== Rattus norvegicus Protein RoBo-1 (O55006) ==

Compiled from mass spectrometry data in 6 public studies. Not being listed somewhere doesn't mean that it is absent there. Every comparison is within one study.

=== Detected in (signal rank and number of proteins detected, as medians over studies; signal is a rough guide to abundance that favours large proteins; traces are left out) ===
- blood	#260 of 1400 (1 study)
- urine	#500 of 1900 (1 study)
- spleen	#860 of 2600 (1 study)
- lung	#1500 of 6400 (2 studies, 1200 to 1700)
- NR8383 cells	#1600 of 6000 (1 study)

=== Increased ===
- 3 h after oleic acid vs before treatment [lung tissue of rats]: 4× (n=3)
- 6 h after oleic acid vs before treatment [lung tissue of rats]: 4.9× (n=3)

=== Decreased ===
- iE-DAP with CDX vs iE-DAP alone [rat alveolar macrophage NR8383 cells]: 1.6× (n=4)

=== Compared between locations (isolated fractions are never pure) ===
- defect callus with scaffold vs contralateral bone, non-diabetic rats, 21 days [femoral bone tissue of rats]: 2.5× lower (n=4)
- defect callus with scaffold vs contralateral bone, diabetic rats, 21 days [femoral bone tissue of rats]: 1.6× lower (n=4)
- kidney vs lung [Rattus norvegicus]: quantified only in lung (n=8, technical repeats)